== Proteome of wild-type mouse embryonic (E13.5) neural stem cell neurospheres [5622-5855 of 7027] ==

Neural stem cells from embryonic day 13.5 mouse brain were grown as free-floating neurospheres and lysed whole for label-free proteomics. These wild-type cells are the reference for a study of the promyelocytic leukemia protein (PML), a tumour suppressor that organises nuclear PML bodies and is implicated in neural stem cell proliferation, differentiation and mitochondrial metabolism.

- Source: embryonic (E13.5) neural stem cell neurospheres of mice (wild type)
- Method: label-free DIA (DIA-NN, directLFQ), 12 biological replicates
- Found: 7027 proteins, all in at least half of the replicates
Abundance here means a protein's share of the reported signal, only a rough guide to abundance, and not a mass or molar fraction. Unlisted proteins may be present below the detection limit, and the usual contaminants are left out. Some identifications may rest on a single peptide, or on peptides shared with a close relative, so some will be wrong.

Rank,Gene,Accession,Protein,Abundance (ppm),Seen in
5622,Tlk2,O55047,Serine/threonine-protein kinase tousled-like 2,4.9,11/12
5623,Eya3,P97480,Protein phosphatase EYA3,4.9,9/12
5624,Gpn2,Q8VEJ1,GPN-loop GTPase 2,4.9,12/12
5625,Sbno1,Q689Z5,Protein strawberry notch homolog 1,4.9,12/12
5626,Ccdc9,Q8VC31,Coiled-coil domain-containing protein 9,4.9,12/12
5627,Pick1,Q62083,PRKCA-binding protein,4.9,11/12
5628,Msh3,P13705,DNA mismatch repair protein Msh3,4.9,10/12
5629,Comtd1,Q8BIG7,Catechol O-methyltransferase domain-containing protein 1,4.9,7/12
5630,Gfra1,P97785,GDNF family receptor alpha-1,4.9,11/12
5631,Morc3,F7BJB9,MORC family CW-type zinc finger protein 3,4.9,9/12
5632,Snx15,Q91WE1,Sorting nexin-15,4.9,12/12
5633,Dynlt3,P56387,Dynein light chain Tctex-type 3,4.9,10/12
5634,Pramel15,B1ARV6,PRAME like 15,4.8,11/12
5635,Sppl2b,Q3TD49,Signal peptide peptidase-like 2B,4.8,12/12
5636,Gdap1,O88741,Ganglioside-induced differentiation-associated protein 1,4.8,11/12
5637,Q9DAA3,Q9DAA3,Uncharacterized protein C4orf36 homolog,4.8,8/12
5638,Sf3b5,Q923D4,Splicing factor 3B subunit 5,4.8,12/12
5639,Rbms3,Q8BWL5,"RNA-binding motif, single-stranded-interacting protein 3",4.8,11/12
5640,Polg,P54099,DNA polymerase subunit gamma-1,4.8,12/12
5641,Ssh2,Q5SW75,Protein phosphatase Slingshot homolog 2,4.8,11/12
5642,Acsl5,Q8JZR0,Long-chain-fatty-acid--CoA ligase 5,4.8,9/12
5643,Olig3/Olig2/Olig1,Q6PFG8,Oligodendrocyte transcription factor 3,4.8,12/12
5644,Agfg2,Q80WC7,Arf-GAP domain and FG repeat-containing protein 2,4.8,10/12
5645,Pacs2/Pacs1,Q3V3Q7,Phosphofurin acidic cluster sorting protein 2,4.8,12/12
5646,Gas2l1,Q8JZP9,GAS2-like protein 1,4.8,9/12
5647,Zfand3,Q497H0,AN1-type zinc finger protein 3,4.8,8/12
5648,Slc8a1,P70414,Sodium/calcium exchanger 1,4.8,9/12
5649,Znf532,Q6NXK2,Zinc finger protein 532,4.8,12/12
5650,Pole2,O54956,DNA polymerase epsilon subunit 2,4.8,8/12
5651,Msl1,Q6PDM1,Male-specific lethal 1 homolog,4.8,12/12
5652,Zdhhc3,Q8R173,Palmitoyltransferase ZDHHC3,4.8,12/12
5653,Rbm4b,Q8VE92,RNA-binding protein 4B,4.8,10/12
5654,Plin3,Q9DBG5,Perilipin-3,4.8,9/12
5655,Ect2,Q07139,Protein ECT2,4.8,12/12
5656,Numb,Q9QZS3,Protein numb homolog,4.8,10/12
5657,Cwc25,Q9DBF7,Pre-mRNA-splicing factor CWC25 homolog,4.8,12/12
5658,Pusl1,A2ADA5,tRNA pseudouridine synthase-like 1,4.8,12/12
5659,Nup42,Q8CIC2,Nucleoporin NUP42,4.8,9/12
5660,Cmbl,Q8R1G2,Carboxymethylenebutenolidase homolog,4.7,9/12
5661,Dusp12,Q9D0T2,Dual specificity protein phosphatase 12,4.7,12/12
5662,Urgcp,Q5NCI0,Up-regulator of cell proliferation,4.7,11/12
5663,Wfs1,P56695,Wolframin,4.7,12/12
5664,Wdr81,Q5ND34,WD repeat-containing protein 81,4.7,7/12
5665,Ercc5,P35689,DNA excision repair protein ERCC-5,4.7,12/12
5666,Chn1,Q91V57,N-chimaerin,4.7,12/12
5667,Clec16a,Q80U30,Protein CLEC16A,4.7,11/12
5668,Hif1an,Q8BLR9,Hypoxia-inducible factor 1-alpha inhibitor,4.7,10/12
5669,Tango6,Q8C3S2,Transport and Golgi organization protein 6 homolog,4.7,12/12
5670,Rspry1,Q8BVR6,RING finger and SPRY domain-containing protein 1,4.7,10/12
5671,Usp25,P57080,Ubiquitin carboxyl-terminal hydrolase 25,4.7,11/12
5672,Slc15a4,Q91W98,Solute carrier family 15 member 4,4.7,9/12
5673,Eif2ak4,Q9QZ05,eIF-2-alpha kinase GCN2,4.7,11/12
5674,Elovl6,Q920L5,Very long chain fatty acid elongase 6,4.7,12/12
5675,Sat2,Q6P8J2,Thialysine N-epsilon-acetyltransferase,4.7,12/12
5676,Phospho2,Q9D9M5,Pyridoxal phosphate phosphatase PHOSPHO2,4.7,12/12
5677,Leng8,Q8CBY3,Leukocyte receptor cluster member 8 homolog,4.6,9/12
5678,Slc31a1,Q8K211,High affinity copper uptake protein 1,4.6,12/12
5679,Ccdc136,Q3TVA9,Coiled-coil domain-containing protein 136,4.6,12/12
5680,Sall1,Q9ER74,Sal-like protein 1,4.6,8/12
5681,Acot9,Q9R0X4,"Acyl-coenzyme A thioesterase 9, mitochondrial",4.6,12/12
5682,Txndc15,Q6P6J9,Thioredoxin domain-containing protein 15,4.6,9/12
5683,Retsat,Q64FW2,"All-trans-retinol 13,14-reductase",4.6,12/12
5684,Sec22a,Q8BH47,Vesicle-trafficking protein SEC22a,4.6,12/12
5685,Obox3,Q3UT54,Oocyte-specific homeobox protein 3,4.6,10/12
5686,Gtf2h1,Q9DBA9,General transcription factor IIH subunit 1,4.6,12/12
5687,Rc3h2,P0C090,Roquin-2,4.6,12/12
5688,Golt1b,Q9CR60,Vesicle transport protein GOT1B,4.6,12/12
5689,Polr1e,Q8K202,DNA-directed RNA polymerase I subunit RPA49,4.6,8/12
5690,H2-K1,P01901,"H-2 class I histocompatibility antigen, K-B alpha chain",4.6,9/12
5691,Elovl1,Q9JLJ5,Very long chain fatty acid elongase 1,4.6,11/12
5692,Klhl7,Q8BUL5,Kelch-like protein 7,4.6,11/12
5693,Slc27a3,O88561,Long-chain fatty acid transport protein 3,4.6,8/12
5694,Usp28,Q5I043,Ubiquitin carboxyl-terminal hydrolase 28,4.6,12/12
5695,Adgrb2,Q8CGM1,Adhesion G protein-coupled receptor B2,4.6,10/12
5696,Rad51ap1,Q8C551,RAD51-associated protein 1,4.6,10/12
5697,Kcnn2/Kcnn3,P58390,Small conductance calcium-activated potassium channel protein 2,4.6,9/12
5698,Fat3,Q8BNA6,Protocadherin Fat 3,4.6,12/12
5699,Gmeb1,Q9JL60,Glucocorticoid modulatory element-binding protein 1,4.6,12/12
5700,Nxt1,Q9QZV9,NTF2-related export protein 1,4.6,12/12
5701,Ap4b1,Q9WV76,AP-4 complex subunit beta-1,4.6,12/12
5702,Utp23,Q9CX11,rRNA-processing protein UTP23 homolog,4.6,12/12
5703,Syt7,Q9R0N7,Synaptotagmin-7,4.5,8/12
5704,Slc35a1,Q61420,CMP-sialic acid transporter,4.5,12/12
5705,Snap23,O09044,Synaptosomal-associated protein 23,4.5,12/12
5706,Sufu,Q9Z0P7,Suppressor of fused homolog,4.5,9/12
5707,Phf23,Q8BSN5,PHD finger protein 23,4.5,11/12
5708,Dhx34,Q9DBV3,Probable ATP-dependent RNA helicase DHX34,4.5,12/12
5709,Mical3,Q8CJ19,[F-actin]-monooxygenase MICAL3,4.5,12/12
5710,Helz,Q6DFV5,Probable helicase with zinc finger domain,4.5,9/12
5711,Rpl37,Q9D823,Large ribosomal subunit protein eL37,4.5,11/12
5712,Naaa,Q9D7V9,N-acylethanolamine-hydrolyzing acid amidase,4.5,9/12
5713,Ankrd11,E9Q4F7,Ankyrin repeat domain-containing protein 11,4.5,12/12
5714,Mafg,O54790,Transcription factor MafG,4.5,12/12
5715,Brpf1,B2RRD7,Peregrin,4.5,8/12
5716,Bcl7b,Q921K9,B-cell CLL/lymphoma 7 protein family member B,4.5,12/12
5717,Plekho2,Q8K124,Pleckstrin homology domain-containing family O member 2,4.5,12/12
5718,Ndufaf3,Q9JKL4,NADH dehydrogenase [ubiquinone] 1 alpha subcomplex assembly factor 3,4.5,12/12
5719,Nectin1,Q9JKF6,Nectin-1,4.4,9/12
5720,Gga3,Q8BMI3,ADP-ribosylation factor-binding protein GGA3,4.4,9/12
5721,Me3/Me2,Q8BMF3,"NADP-dependent malic enzyme, mitochondrial",4.4,9/12
5722,Nfya,P23708,Nuclear transcription factor Y subunit alpha,4.4,9/12
5723,Marchf8,Q9DBD2,E3 ubiquitin-protein ligase MARCHF8,4.4,12/12
5724,Lrp6,O88572,Low-density lipoprotein receptor-related protein 6,4.4,9/12
5725,Fhip1b,Q3U2I3,FHF complex subunit HOOK-interacting protein 1B,4.4,12/12
5726,Q9D2X8,Q9D2X8,Uncharacterized protein C8orf76 homolog,4.4,9/12
5727,Serpinb1a,Q9D154,Leukocyte elastase inhibitor A,4.4,12/12
5728,Pus3,Q9JI38,tRNA pseudouridine(38/39) synthase,4.4,12/12
5729,Fscn3,Q9QXW4,Fascin-3,4.4,8/12
5730,Nek1,P51954,Serine/threonine-protein kinase Nek1,4.4,12/12
5731,Rtf2,Q99K95,Replication termination factor 2,4.4,12/12
5732,Thap12,Q9CUX1,52 kDa repressor of the inhibitor of the protein kinase,4.4,11/12
5733,Fbh1,Q8K2I9,F-box DNA helicase 1,4.4,9/12
5734,Adat1,Q9JHI2,tRNA-specific adenosine deaminase 1,4.4,12/12
5735,Slc9a7,Q8BLV3,Sodium/hydrogen exchanger 7,4.4,12/12
5736,Ints15,Q8BGA7,Integrator complex subunit 15,4.4,9/12
5737,Slc38a1,Q8K2P7,Sodium-coupled neutral amino acid symporter 1,4.4,12/12
5738,Mospd1,Q8VEL0,Motile sperm domain-containing protein 1,4.4,12/12
5739,Orc5,Q9WUV0,Origin recognition complex subunit 5,4.4,11/12
5740,Arpp19,P56212,cAMP-regulated phosphoprotein 19,4.4,10/12
5741,Pm20d2,A3KG59,Xaa-Arg dipeptidase,4.3,6/12
5742,Gon4l,Q9DB00,GON-4-like protein,4.3,12/12
5743,Zbtb18,Q9WUK6,Zinc finger and BTB domain-containing protein 18,4.3,12/12
5744,Gabrr1,P56475,Gamma-aminobutyric acid receptor subunit rho-1,4.3,12/12
5745,Large1,Q9Z1M7,Xylosyl- and glucuronyltransferase LARGE1,4.3,10/12
5746,C2cd5,Q7TPS5,C2 domain-containing protein 5,4.3,8/12
5747,Cep135,Q6P5D4,Centrosomal protein of 135 kDa,4.3,11/12
5748,Plch1,Q4KWH5,"1-phosphatidylinositol 4,5-bisphosphate phosphodiesterase eta-1",4.3,11/12
5749,Ttc33,Q9D6K7,Tetratricopeptide repeat protein 33,4.3,12/12
5750,Appbp2,Q9DAX9,Amyloid protein-binding protein 2,4.3,12/12
5751,Q3U6N9,Q3U6N9,UPF0488 protein C8orf33 homolog,4.3,9/12
5752,Txlnb,Q8VBT1,Beta-taxilin,4.3,9/12
5753,Atxn7l3b,Q3UD01,Ataxin-7-like protein 3B,4.3,11/12
5754,Qser1,A0A338P6K9,Glutamine and serine-rich protein 1,4.3,12/12
5755,Fcf1,Q9CTH6,rRNA-processing protein FCF1 homolog,4.3,12/12
5756,Zbtb25,G3UW50,Zinc finger and BTB domain-containing protein 25,4.3,12/12
5757,Zfyve19,Q9DAZ9,Abscission/NoCut checkpoint regulator,4.3,9/12
5758,Cc2d1a,Q8K1A6,Coiled-coil and C2 domain-containing protein 1A,4.3,12/12
5759,Dusp19,Q8K4T5,Dual specificity protein phosphatase 19,4.3,10/12
5760,Psd3,Q2PFD7,PH and SEC7 domain-containing protein 3,4.3,11/12
5761,Trim6,Q8BGE7,Tripartite motif-containing protein 6,4.3,9/12
5762,Tubgcp6,G5E8P0,Gamma-tubulin complex component 6,4.3,12/12
5763,Sap30,O88574,Histone deacetylase complex subunit SAP30,4.2,12/12
5764,Timp3,P39876,Metalloproteinase inhibitor 3,4.2,7/12
5765,Traf7,Q922B6,E3 ubiquitin-protein ligase TRAF7,4.2,12/12
5766,Tnfaip8l1,Q8K288,Tumor necrosis factor alpha-induced protein 8-like protein 1,4.2,7/12
5767,Cox11,Q6P8I6,"Cytochrome c oxidase assembly protein COX11, mitochondrial",4.2,6/12
5768,Kcng3,P59053,Voltage-gated potassium channel regulatory subunit KCNG3,4.2,8/12
5769,Tmprss11c,Q1JRP2,Transmembrane protease serine 11C,4.2,12/12
5770,Peli1,Q8C669,E3 ubiquitin-protein ligase pellino homolog 1,4.2,12/12
5771,Dennd4a,E9Q8V6,DENN domain containing 4A,4.2,12/12
5772,Tmem192,Q9CXT7,Transmembrane protein 192,4.2,12/12
5773,Mier1,Q5UAK0,Mesoderm induction early response protein 1,4.2,11/12
5774,Sox9,Q04887,Transcription factor SOX-9,4.2,12/12
5775,Trak1,Q6PD31,Trafficking kinesin-binding protein 1,4.2,11/12
5776,Cd2ap,Q9JLQ0,CD2-associated protein,4.2,12/12
5777,Mrm3,Q5ND52,"rRNA methyltransferase 3, mitochondrial",4.2,12/12
5778,Taf2,Q8C176,Transcription initiation factor TFIID subunit 2,4.2,10/12
5779,Thsd7a,Q69ZU6,Thrombospondin type-1 domain-containing protein 7A,4.2,9/12
5780,Inpp5a,Q7TNC9,Inositol polyphosphate-5-phosphatase A,4.2,12/12
5781,Fgf1,P61148,Fibroblast growth factor 1,4.2,12/12
5782,Klf12,O35738,Krueppel-like factor 12,4.2,10/12
5783,Agt,P11859,Angiotensinogen,4.2,6/12
5784,Mcrs1,Q99L90,Microspherule protein 1,4.2,12/12
5785,Abcd1,P48410,ATP-binding cassette sub-family D member 1,4.2,12/12
5786,C2cd2,E9Q3C1,C2 domain-containing protein 2,4.2,10/12
5787,Rbm24/Rbm38,D3Z4I3,RNA-binding protein 24,4.2,11/12
5788,Cth,Q8VCN5,Cystathionine gamma-lyase,4.1,11/12
5789,Map2k7,Q8CE90,Dual specificity mitogen-activated protein kinase kinase 7,4.1,12/12
5790,Abhd18,Q8C1A9,Protein ABHD18,4.1,8/12
5791,Pafah2,Q8VDG7,"Platelet-activating factor acetylhydrolase 2, cytoplasmic",4.1,9/12
5792,Abhd17c/Abhd17a,Q8VCV1,Alpha/beta hydrolase domain-containing protein 17C,4.1,10/12
5793,Krit1,Q6S5J6,Krev interaction trapped protein 1,4.1,12/12
5794,Slc25a36,Q922G0,Solute carrier family 25 member 36,4.1,12/12
5795,Polr2l,P62876,"DNA-directed RNA polymerases I, II, and III subunit RPABC5",4.1,9/12
5796,Abhd13,Q80UX8,Protein ABHD13,4.1,11/12
5797,Wwc1,Q5SXA9,Protein KIBRA,4.1,9/12
5798,R3hdm2,Q80TM6,R3H domain-containing protein 2,4.1,12/12
5799,Tacc1/Tacc2,Q6Y685,Transforming acidic coiled-coil-containing protein 1,4.1,12/12
5800,Prmt9,Q3U3W5,Protein arginine N-methyltransferase 9,4.1,10/12
5801,Epn1/Epn3,Q80VP1,Epsin-1,4.1,12/12
5802,Pld2,P97813,Phospholipase D2,4.1,10/12
5803,Extl3,Q9WVL6,Exostosin-like 3,4.1,12/12
5804,Limk2,O54785,LIM domain kinase 2,4.1,12/12
5805,Wipi1,Q8R3E3,WD repeat domain phosphoinositide-interacting protein 1,4.1,10/12
5806,Hrh2,P97292,Histamine H2 receptor,4.1,11/12
5807,Ap3s2,Q8BSZ2,AP-3 complex subunit sigma-2,4.1,12/12
5808,Plekhb1,Q9QYE9,Pleckstrin homology domain-containing family B member 1,4.1,9/12
5809,Sorl1,O88307,Sortilin-related receptor,4.1,8/12
5810,Rabggtb,P53612,Geranylgeranyl transferase type-2 subunit beta,4.1,9/12
5811,Amot,Q8VHG2,Angiomotin,4,11/12
5812,Rexo5,D3YW29,RNA exonuclease 5,4,6/12
5813,Golm1,Q91XA2,Golgi membrane protein 1,4,12/12
5814,Obscn,A2AAJ9,Obscurin,4,12/12
5815,Wwp1,Q8BZZ3,NEDD4-like E3 ubiquitin-protein ligase WWP1,4,12/12
5816,Atp9a/Atp9b,O70228,Probable phospholipid-transporting ATPase IIA,4,12/12
5817,Ccdc162,Q0VG85,Coiled-coil domain-containing protein 162,4,10/12
5818,Lratd2,D3YXJ5,LRAT domain containing 1,4,11/12
5819,Ing3,Q8VEK6,Inhibitor of growth protein 3,4,11/12
5820,Mid1,O70583,E3 ubiquitin-protein ligase Midline-1,4,10/12
5821,Map7d2,A2AG50,MAP7 domain-containing protein 2,4,12/12
5822,Rrp36,Q3UFY0,Ribosomal RNA processing protein 36 homolog,4,12/12
5823,Ccdc97,Q9DBT3,Coiled-coil domain-containing protein 97,4,12/12
5824,Vti1a,O89116,Vesicle transport through interaction with t-SNAREs homolog 1A,4,11/12
5825,TCAIM,Q66JZ4,"T-cell activation inhibitor, mitochondrial",4,12/12
5826,Tpgs1,Q99MS8,Tubulin polyglutamylase complex subunit 1,4,9/12
5827,Sec61a2,Q9JLR1,Protein transport protein Sec61 subunit alpha isoform 2,4,6/12
5828,Znf106,O88466,Zinc finger protein 106,4,11/12
5829,Tns1,E9Q0S6,Tensin-1,4,12/12
5830,Rc3h1,Q4VGL6,Roquin-1,4,10/12
5831,Clk4,O35493,Dual specificity protein kinase CLK4,4,9/12
5832,Cacna2d2,Q6PHS9,Voltage-dependent calcium channel subunit alpha-2/delta-2,4,11/12
5833,Ift74,Q8BKE9,Intraflagellar transport protein 74 homolog,4,12/12
5834,Sac3d1,A6H687,SAC3 domain-containing protein 1,4,8/12
5835,Dph6,Q9CQ28,Diphthine--ammonia ligase,4,12/12
5836,Mlst8,Q9DCJ1,Target of rapamycin complex subunit LST8,4,8/12
5837,Rwdd4,Q9CPR1,RWD domain-containing protein 4,4,10/12
5838,Med19,Q8C1S0,Mediator of RNA polymerase II transcription subunit 19,4,9/12
5839,Adgrb3,Q80ZF8,Adhesion G protein-coupled receptor B3,4,10/12
5840,Pbx2/Pbx1,O35984,Pre-B-cell leukemia transcription factor 2,4,11/12
5841,Dpcd,Q8BPA8,Protein DPCD,4,12/12
5842,Hmg20b,Q9Z104,SWI/SNF-related matrix-associated actin-dependent regulator of chromatin subfamily E member 1-related,4,10/12
5843,Dipk1a,Q9D6I7,Divergent protein kinase domain 1A,4,12/12
5844,Ddias,Q6NZG4,DNA damage-induced apoptosis suppressor protein,4,12/12
5845,Cd151,O35566,CD151 antigen,4,9/12
5846,Rfx7,F8VPJ6,DNA-binding protein RFX7,3.9,11/12
5847,Rnf214,Q8BFU3,RING finger protein 214,3.9,12/12
5848,Ndrg4,Q8BTG7,Protein NDRG4,3.9,11/12
5849,Pecr,Q99MZ7,Peroxisomal trans-2-enoyl-CoA reductase,3.9,12/12
5850,Fibp,Q9JI19,Acidic fibroblast growth factor intracellular-binding protein,3.9,12/12
5851,Spata13,Q5DU57,Spermatogenesis-associated protein 13,3.9,9/12
5852,Daxx,O35613,Death domain-associated protein 6,3.9,9/12
5853,Nom1,Q3UFM5,Nucleolar MIF4G domain-containing protein 1,3.9,12/12
5854,Kcnn3,P58391,Small conductance calcium-activated potassium channel protein 3,3.9,12/12
5855,Ric1,Q69ZJ7,Guanine nucleotide exchange factor subunit RIC1,3.9,7/12